Danio rerio Potassium/chloride cotransporter kcc2 (slc12a5b)

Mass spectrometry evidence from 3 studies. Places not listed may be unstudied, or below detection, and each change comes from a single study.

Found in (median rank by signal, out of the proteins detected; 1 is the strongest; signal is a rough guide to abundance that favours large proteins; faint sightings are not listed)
* larva | #650 of 6000 (1 study)
* medulla oblongata | #220 of 580 (1 study)
* tectum and habenula | #280 of 720 (1 study)
* eye | #1000 of 2700 (1 study)

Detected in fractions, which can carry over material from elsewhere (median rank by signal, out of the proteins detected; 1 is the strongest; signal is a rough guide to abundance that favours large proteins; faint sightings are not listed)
* retina photoreceptors, outer segments | #150 of 1000 (1 study)